Title: PA14_67900 – DUF2164 domain-containing protein in Pseudomonas aeruginosa

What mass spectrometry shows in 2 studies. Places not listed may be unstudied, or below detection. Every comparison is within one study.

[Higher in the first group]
nutrient-replete growth vs 48 h nitrogen starvation, in Pseudomonas aeruginosa UCBPP-PA14 cells in MOPS minimal medium: 7.1-fold (n=4)

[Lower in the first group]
6 h vs 1 h of growth, in Pseudomonas aeruginosa PA14 liquid cultures: 2.2-fold (n=4)
10 h vs 1 h of growth, in Pseudomonas aeruginosa PA14 liquid cultures: 2.2-fold (n=4)